## Prolargin (PRELP), Sus scrofa

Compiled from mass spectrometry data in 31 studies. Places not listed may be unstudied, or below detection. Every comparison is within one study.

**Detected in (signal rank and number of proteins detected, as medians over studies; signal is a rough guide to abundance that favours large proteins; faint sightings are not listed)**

- articular cartilage | rank 11 of 520 (1 study)
- small intestine submucosa | rank 30 of 1300 (1 study)
- lung | rank 70 of 2800 (2 studies, 22 to 120)
- vocal fold | rank 94 of 1600 (1 study)
- lung lower lobe | rank 160 of 3200 (1 study)
- left atrium | rank 200 of 5200 (1 study)
- right atrium | rank 230 of 5200 (1 study)
- artery | rank 180 of 2100 (1 study)
- right ventricle | rank 320 of 5000 (1 study)
- heart | rank 230 of 2400 (1 study)
- lung upper lobe | rank 280 of 2900 (1 study)
- fermented sausage (Sus scrofa with Lactococcus lactis) | rank 240 of 1900 (1 study)
- lung | rank 370 of 4200 (2 studies, 170 to 560)
- breast | rank 260 of 2200 (1 study)
- endometrium | rank 420 of 5100 (1 study)
- left ventricle | rank 460 of 5000 (1 study)
- longissimus dorsi muscle | rank 500 of 5100 (1 study)
- glomerulus | rank 270 of 1400 (1 study)
- skeletal muscle | rank 500 of 3000 (1 study)
- heart | rank 350 of 1400 (1 study)
- heart left ventricle | rank 640 of 2400 (2 studies, 510 to 760)
- pancreas | rank 1200 of 6500 (2 studies, 780 to 1500)
- kidney | rank 920 of 3300 (1 study)
- pituitary gland | rank 1300 of 6400 (1 study)
- skeletal muscle | rank 510 of 780 (1 study)
- liver | rank 1300 of 3700 (2 studies, 710 to 1900)
- cerebral cortex | rank 1700 of 4600 (1 study)
- anterior pituitary cells | rank 2200 of 6400 (1 study)

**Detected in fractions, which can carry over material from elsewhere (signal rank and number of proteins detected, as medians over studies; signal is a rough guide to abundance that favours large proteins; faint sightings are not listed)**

- small intestine, extracellular matrix | rank 25 of 700 (1 study)
- small intestine, decellularized extracellular matrix | rank 24 of 320 (1 study)
- stomach, extracellular matrix | rank 40 of 560 (1 study)
- stomach, decellularized extracellular matrix | rank 30 of 310 (1 study)
- artery, decellularized extracellular matrix | rank 150 of 2400 (1 study)
- breast, decellularized extracellular matrix | rank 120 of 1300 (1 study)
- heart, extracellular matrix | rank 88 of 530 (1 study)
- liver, microsomes | rank 380 of 1600 (1 study)

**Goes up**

- 360 days vs 60 days of age — backfat of Ningxiang barrow pigs — 3.2x (n=3)
- born to hyperglycemic mothers vs born to normoglycemic mothers — liver of 3-day-old wild-type piglets — 1.6x (n=9)
- 6 months vs 0 months old, large-body Lijiang pigs — longissimus dorsi muscle of large-body Lijiang pigs — 2.2x (n=3)

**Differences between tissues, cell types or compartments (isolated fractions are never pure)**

- left atrium vs left ventricle — heart tissue biopsies of pigs — 2.6x higher (n=3)